Title: Right ventricle lipids in newborn versus near-term fetal sheep (positive-mode LC-MS)

Right ventricle tissue from lambs on their day of birth was compared with that from fetuses at gestational day 142 by normal-phase LC-MS lipidomics in positive ion mode. The fetal heart runs mainly on glucose and lactate, and after birth it shifts toward oxidising fatty acids. Acylcarnitines are the form in which fatty acids are carried into mitochondria for β-oxidation.

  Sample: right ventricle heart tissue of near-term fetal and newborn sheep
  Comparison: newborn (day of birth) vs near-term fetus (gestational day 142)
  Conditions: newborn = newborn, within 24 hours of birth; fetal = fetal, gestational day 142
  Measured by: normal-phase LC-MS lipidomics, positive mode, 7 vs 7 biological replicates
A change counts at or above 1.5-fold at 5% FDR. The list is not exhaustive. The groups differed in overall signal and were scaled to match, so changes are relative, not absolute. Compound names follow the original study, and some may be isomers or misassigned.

Of 176 compounds compared, 16 were higher and 6 lower in “newborn” than in “fetal”.

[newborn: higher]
  CAR 16:0  35×, 7/7 agree
  CAR 12:0  23×, 7/7 agree
  CAR 16:0;OH  22×, 7/7 agree
  CAR 18:0  14×, 7/7 agree
  CAR 10:0  8.4×, 7/7 agree
  TG 14:0_16:0_16:0  5.5×, 7/7 agree
  CAR 8:0  4.8×, 7/7 agree
  TG 16:0_16:0_16:0  4.7×, 7/7 agree
  TG 14:0_14:0_16:0  3.6×, 7/7 agree
  DG 18:1_18:1  2.9×, 7/7 agree
  TG 12:0_16:0_18:1  2.8×, 7/7 agree
  TG 15:0_16:0_16:0  2.7×, 7/7 agree
  TG 16:0_16:1_16:1  2.5×, 7/7 agree
  TG 16:1_16:1_18:1  2.5×, 7/7 agree
  PE 36:3  2.1×, 7/7 agree
  PC 18:1_18:2  1.7×, 7/7 agree

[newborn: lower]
  PE P-18:0/18:1  1.9×, 7/7 agree
  PC P-16:0/16:0  1.8×, 7/7 agree
  PE P-18:1/18:1  1.7×, 7/7 agree
  PC O-18:0/18:2  1.7×, 7/7 agree
  SM 18:1;O2/20:0  1.7×, 7/7 agree
  PE P-16:0/18:1  1.7×, 7/7 agree

Acylcarnitines 16:0, 12:0, hydroxy-16:0 and 18:0 rise most steeply in newborn hearts, and shorter ones (10:0 and 8:0) rise less. Saturated, myristate- and palmitate-rich triglycerides also rise, while several ether-linked (mostly plasmalogen) PE and PC species and an SM are lower. Heart tissue holds blood, so circulating acylcarnitines and lipids may contribute, and some animals in each group are littermates.